# Sus scrofa XP_020947146.1 – probable ATP-dependent RNA helicase DDX17, partial

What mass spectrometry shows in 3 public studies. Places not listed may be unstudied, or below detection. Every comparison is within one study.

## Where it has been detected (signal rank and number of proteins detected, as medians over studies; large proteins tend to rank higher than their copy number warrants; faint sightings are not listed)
- heart; #300 of 1700 (1 study)
- skeletal muscle (thigh); #390 of 1700 (1 study)
- skeletal muscle (upper arm); #420 of 1600 (1 study)
- muscle satellite cells; #610 of 2700 (1 study)
- skeletal muscle; #510 of 1800 (2 studies, 440 to 580)

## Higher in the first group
- DMD exon 52 deletion vs wild type, younger than 1 week [skeletal muscle of domestic pigs]: 1.7× (n=4)